**Mus musculus Sh2d4b SH2 domain-containing protein 4B**

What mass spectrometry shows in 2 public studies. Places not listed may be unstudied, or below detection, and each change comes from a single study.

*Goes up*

livers of adult female mice after 24 h fasting; hepatocyte Tsc1 knockout vs wild type: 1.6-fold (n=4)

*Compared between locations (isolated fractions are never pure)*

Mus musculus nuclear extract; kidney vs liver, ZT4: 1.5-fold higher (n=3)
Mus musculus nuclear extract; kidney vs liver, ZT7: 2.1-fold higher (n=3)